## Zea mays Asparaginyl-tRNA synthetase, cytoplasmic 3 (LOC100281485)

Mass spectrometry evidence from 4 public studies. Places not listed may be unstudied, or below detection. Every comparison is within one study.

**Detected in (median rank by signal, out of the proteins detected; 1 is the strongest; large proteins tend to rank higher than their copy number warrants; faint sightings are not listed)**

root; no. 670 of 1600 (2 studies, 630 to 710)
root (Zea mays with Herbaspirillum seropedicae); no. 680 of 1000 (1 study)
leaf; no. 830 of 1400 (2 studies, 730 to 940)